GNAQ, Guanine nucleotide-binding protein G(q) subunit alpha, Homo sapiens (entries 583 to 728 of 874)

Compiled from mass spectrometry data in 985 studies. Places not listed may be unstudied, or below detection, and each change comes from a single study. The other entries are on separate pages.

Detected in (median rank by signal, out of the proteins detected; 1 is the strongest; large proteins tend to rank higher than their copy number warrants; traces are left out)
• colorectal cancer organoids [no. 3900 of 6300 (2 studies, 3900 to 4000)]
• MM1 cells [no. 3900 of 6400 (2 studies, 3100 to 4800)]
• Hep3B2.1-7 cells [no. 4000 of 6600 (1 study)]
• cultured cancer cells [no. 4600 of 8300 (1 study)]
• COR-L24 cells [no. 4600 of 8500 (1 study)]
• RKO cells [no. 4000 of 6500 (6 studies, 2000 to 4700)]
• cultured adipocytes [no. 3900 of 6000 (1 study)]
• BLM cells [no. 4400 of 7700 (1 study)]
• MFM223 and MDA-MB-231 cells [no. 4200 of 6900 (1 study)]
• A431 cells [no. 4500 of 7900 (3 studies, 2600 to 4700)]
• Ewing sarcoma xenograft tumors (Homo sapiens with Mus musculus) [no. 3800 of 5600 (1 study)]
• GP2d cells [no. 4100 of 6200 (1 study)]
• LS1034 cells [no. 4600 of 7900 (1 study)]
• PANC-1 cells [no. 4700 of 7800 (1 study)]
• giant cell tumor of bone cells [no. 4500 of 7000 (1 study)]
• Caco-2 cells [no. 4600 of 7400 (1 study)]
• embryoid bodies [no. 4600 of 7200 (1 study)]
• fibroblasts (Homo sapiens with human cytomegalovirus) [no. 4400 of 6600 (1 study)]
• Caco-2 cells (Homo sapiens with Severe acute respiratory syndrome coronavirus 2) [no. 4700 of 7400 (1 study)]
• A549-ACE2 cells [no. 4400 of 6300 (1 study)]
• A549-ACE2 cells (Homo sapiens with Severe acute respiratory syndrome coronavirus 2) [no. 4400 of 6300 (1 study)]
• metastatic pancreatic ductal adenocarcinoma tumor [no. 4700 of 7000 (1 study)]
• LM2 cells [no. 5000 of 7400 (1 study)]
• KYSE-270 cells [no. 5400 of 8300 (1 study)]

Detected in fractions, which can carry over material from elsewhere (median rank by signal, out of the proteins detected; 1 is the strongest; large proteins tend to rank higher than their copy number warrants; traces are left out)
• PLB-985 cells, extracellular vesicles (Homo sapiens with Aspergillus fumigatus) [no. 44 of 1500 (1 study)]
• NBL-S cells, plasma membrane [no. 90 of 4800 (1 study)]
• neuroblastoma xenograft, plasma membrane [no. 99 of 4300 (1 study)]
• SK-N-BE(2)-C cells, plasma membrane [no. 120 of 4900 (1 study)]
• SH-SY5Y cells, plasma membrane [no. 120 of 4600 (1 study)]
• ARPE-19 cells, early endosomes [no. 97 of 2600 (1 study)]
• brain white matter, myelin [no. 130 of 4600 (1 study)]
• PLB-985 cells, extracellular vesicles [no. 84 of 1500 (1 study)]
• spinal cord, synaptoneurosomes [no. 170 of 5500 (1 study)]
• fetal cortex cerebroids, insoluble extracellular matrix fraction [no. 140 of 2500 (1 study)]
• NLF cells, plasma membrane [no. 190 of 4300 (1 study)]
• NB-EBC1 cells, plasma membrane [no. 210 of 5000 (1 study)]
• SK-N-AS cells, plasma membrane [no. 240 of 4400 (1 study)]
• white matter, extracellular vesicles [no. 220 of 3500 (1 study)]
• Jurkat cells, SMA-resistant membranes [no. 150 of 1500 (1 study)]
• brain, extracellular vesicles [no. 190 of 2400 (2 studies, 180 to 200)]
• prefrontal cortex, large extracellular vesicles [no. 140 of 1100 (1 study)]
• ARPE-19 cells, late endosomes [no. 210 of 2400 (1 study)]
• platelets, extracellular vesicles [no. 120 of 810 (1 study)]
• lung, extracellular vesicles [no. 190 of 1800 (1 study)]
• A549 cells, early endosomes (Homo sapiens with Influenza A virus) [no. 390 of 7400 (1 study)]
• blood plasma, extracellular vesicles [no. 180 of 1500 (5 studies, 100 to 310)]
• cerebrospinal fluid, extracellular vesicles [no. 100 of 470 (1 study)]
• IMR-5 cells, plasma membrane [no. 310 of 4500 (1 study)]
• A3.01 cells, extracellular vesicles [no. 130 of 770 (1 study)]
• A549 cells, late endosomes (Homo sapiens with Influenza A virus) [no. 410 of 7200 (1 study)]
• aortic valve, extracellular vesicles [no. 150 of 900 (1 study)]
• carotid atherosclerotic plaque, extracellular vesicles [no. 160 of 980 (2 studies, 150 to 160)]
• MCF10A cells, extracellular vesicles [no. 200 of 1500 (2 studies, 150 to 250)]
• NGP cells, plasma membrane [no. 380 of 5500 (1 study)]
• ARPE-19 cells, extracellular vesicles [no. 220 of 1700 (1 study)]
• Jurkat cells, extracellular vesicles [no. 360 of 4100 (2 studies, 180 to 530)]
• bronchial epithelial cells, mucus [no. 360 of 4000 (1 study)]
• nasal epithelial cells, mucus [no. 360 of 4000 (1 study)]
• amniotic fluid, extracellular vesicles [no. 340 of 3400 (3 studies, 160 to 460)]
• cerebral cortex, synaptoneurosomes [no. 460 of 5400 (1 study)]
• glioma cells, extracellular vesicles [no. 200 of 980 (1 study)]
• cardiac progenitor cells, extracellular vesicles [no. 240 of 1300 (1 study)]
• platelets, secretome [no. 280 of 1900 (1 study)]
• iPSC-derived astrocytes, extracellular vesicles [no. 390 of 3600 (1 study)]
• urine, extracellular vesicles [no. 280 of 1700 (5 studies, 170 to 360)]
• SHEP21N cells, membranes [no. 390 of 3200 (1 study)]
• MDA-MB-231 cells, extracellular vesicles [no. 330 of 2100 (2 studies, 230 to 430)]
• DOK cells, migrasomes [no. 340 of 2300 (1 study)]
• umbilical vein endothelial cells, mitochondria [no. 390 of 2900 (1 study)]
• glioblastoma cells, mitochondria-associated membranes [no. 640 of 7500 (1 study)]
• adipocytes, extracellular vesicles [no. 230 of 920 (1 study)]
• iPSC-derived cortical neurons, insoluble fraction [no. 430 of 3200 (1 study)]
• fetal cortex cerebroids, soluble ECM fraction [no. 400 of 2800 (1 study)]
• cerebral cortex, insoluble fraction [no. 270 of 1200 (1 study)]
• ascites, extracellular vesicles [no. 430 of 2900 (1 study)]
• MRC-5 cells, membranes [no. 420 of 2800 (1 study)]
• HEK293T cells, lysosomes [no. 410 of 2600 (1 study)]
• iPSC-derived astrocytes, extracellular vesicles (Homo sapiens with JC polyomavirus) [no. 490 of 3600 (1 study)]
• red blood cells, membranes [no. 270 of 1100 (1 study)]
• brain, extracellular matrix [no. 300 of 1200 (1 study)]
• HEK293T cells, extracellular vesicles [no. 490 of 3400 (2 studies, 400 to 580)]
• SH-SY5Y cells, mitochondria [no. 470 of 3000 (1 study)]
• frontal cortex, sarkosyl-insoluble fraction [no. 400 of 2100 (1 study)]
• Kelly cells, plasma membrane [no. 510 of 3400 (1 study)]
• apoptotic bodies, extracellular vesicles [no. 430 of 2200 (1 study)]
• cerebral organoids, extracellular vesicles [no. 330 of 1300 (1 study)]
• metastatic melanoma tissue, extracellular vesicles [no. 740 of 6000 (1 study)]
• angular gyrus, Sarkosyl-soluble fraction [no. 610 of 4000 (1 study)]
• LAPC-4 cells, extracellular vesicles [no. 720 of 5600 (1 study)]
• cingulate gyrus, sarkosyl-insoluble fraction [no. 320 of 1100 (1 study)]
• HIPEC cells, extracellular vesicles [no. 470 of 2200 (1 study)]
• MOLM-14 cells, extracellular vesicles [no. 530 of 2800 (1 study)]
• KE-37 cells, centrosomes [no. 550 of 3000 (1 study)]
• angular gyrus, sarkosyl-insoluble fraction [no. 880 of 7500 (1 study)]
• SW480 cells, extracellular vesicles [no. 410 of 1600 (2 studies, 240 to 590)]
• cerebral cortex, microvessels [no. 810 of 6100 (1 study)]
• appendix, lysosome-enriched fraction [no. 490 of 2100 (1 study)]
• middle frontal gyrus, membranes [no. 440 of 1700 (1 study)]
• HIPEC cells, extracellular vesicles (Homo sapiens with Human betaherpesvirus 5) [no. 520 of 2300 (1 study)]
• breast adipose tissue, extracellular vesicles [no. 520 of 2300 (1 study)]
• glomerulus, cellular fraction [no. 520 of 2300 (1 study)]
• vascular smooth muscle cells, extracellular vesicles [no. 690 of 3900 (1 study)]
• iPSC-derived motor neurons, synaptosomes [no. 640 of 3300 (1 study)]
• K562 cells, mitochondria [no. 640 of 3100 (1 study)]
• fetal cortex cerebroids, cellular CHAPS-soluble fraction [no. 600 of 2700 (1 study)]
• Ewing sarcoma xenograft tumors, plasma membrane (Homo sapiens with Mus musculus) [no. 500 of 1800 (1 study)]
• myoblasts, membranes [no. 640 of 3000 (1 study)]
• brain, sarkosyl-insoluble fraction [no. 610 of 2500 (1 study)]
• retinal pigment epithelium, mitochondria-enriched fraction [no. 810 of 4100 (1 study)]
• K562 cells, lysosomal insoluble fraction [no. 760 of 3600 (1 study)]
• foreskin fibroblasts, nucleus [no. 860 of 4500 (1 study)]
• umbilical vein endothelial cells, mitochondria (Homo sapiens with Acinetobacter baumannii) [no. 670 of 2600 (1 study)]
• K562 cells, lysosomes [no. 820 of 3700 (1 study)]
• C91/PL cells, virions (Homo sapiens with Human T-lymphotropic virus 1) [no. 620 of 2100 (1 study)]
• Man-13 embryonic stem cells, culture medium [no. 660 of 2300 (1 study)]
• virions (Human betaherpesvirus 5 with Homo sapiens) [no. 750 of 2800 (1 study)]
• induced pluripotent stem cells, mitochondria-enriched membranes [no. 880 of 3300 (1 study)]
• hippocampus, RIPA buffer extract [no. 1100 of 4200 (1 study)]
• engineered vascular tissue, soluble extract [no. 1500 of 8100 (1 study)]
• engineered vascular tissue, ECM-enriched extract (guanidine) [no. 1600 of 7800 (1 study)]
• HEK293 cells, mitochondria [no. 1500 of 7000 (2 studies, 950 to 2100)]
• fibroblasts, organelles (Homo sapiens with Murine respirovirus) [no. 1600 of 6700 (1 study)]
• fibroblasts, organelles [no. 1600 of 6700 (1 study)]
• HEK293T cells, microsomes [no. 1600 of 5600 (1 study)]
• IMR-90 cells, soluble fraction [no. 1800 of 7100 (1 study)]

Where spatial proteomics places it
• plasma membrane [Flp-In 293 cells, MRC-5 cells, fibroblasts, HFFF2 cells, NCI-H322 cells, U251 cells, liver, HEK293 cells, SGBS adipocytes, SGBS preadipocytes, THP-1 cells, iNeurons, CFBE41o- cells, A549 cells]

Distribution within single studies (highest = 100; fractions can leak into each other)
• thyroid cancer cells 100, biliary tract cancer cell lines 54, bone cancer cell lines 42, upper aerodigestive tract cancer cell lines 34, down to haematopoietic and lymphoid cancer cell lines 13
• hCMEC/D3 cells plasma membrane 100, HBMEC/ciB cells plasma membrane 95, hCMEC/D3 cells crude membranes 50, HBMEC/ciB cells crude membranes 49
• HCC70 cells 100, SK-BR-3 cells 78, HCC1954 cells 74, BT-549 cells 70, down to LCC2 cells 43
• BT-20 cells 100, HCC1419 cells 99, CAL-51 cells 79, MCF7 cells 61, down to MDA-MB-157 cells 32
• cortical neurons 100, neural progenitor cells 5, induced pluripotent stem cells 2
• Kupffer cells 100, hepatic stellate cells 81, liver sinusoidal endothelial cells 27, hepatocytes 26
• foreskin fibroblasts 100, induced pluripotent stem cells 57, embryoid bodies 52
• OCI-AML5 cells 100, Mono-Mac-6 cells 86, MM6 cells 84, Kasumi-1 cells 81, down to RS4;11 cells 14
• SH-4 cells 100, A375 cells 81, RPMI-7951 cells 74, G-361 cells 60, down to SK-MEL-3 cells 37
• CCRF-CEM cells 100, Jurkat cells 99, RPMI-8402 cells 95, A3 cells 94, down to MN-60 cells 19
• TT cells 100, SU.86.86 cells 63, COR-L24 cells 51, KYSE-270 cells 25
• foreskin fibroblasts 100, embryonic stem cells 42, 2102Ep cells 25
• cerebellar cortex 100, spinal cord 76, cerebellar white matter 65, subplate 63, down to lateral ganglionic eminence 13
• Jurkat cells 100, CAL-33 cells 37, SK-N-AS cells 18, HEK293T cells 17
• RPE1 cells 100, HEK293T cells 48, HCT116 cells 38, U2OS cells 7
• SNU-387 cells 100, HuH-6 cells 35, SNU-182 cells 33, Hep3B cells 29, down to PLC/PRF/5 cells 16
• Jurkat cells 100, NCI-H1975 cells 95, MCF7 cells 66, SK-MEL-2 cells 46, down to NCI-H2030 cells 26
• H929 cells extracellular vesicles 100, MM.1S cells extracellular vesicles 14
• Jurkat cells 100, GAMG cells 31, A549 cells 15, HEK293 cells 13, down to U2OS cells 1
• SNU-387 cells 100, Huh-6 cells 35, SNU-182 cells 33, PH5CM-LTb1 cells 32, down to PLC/PRF/5 cells 17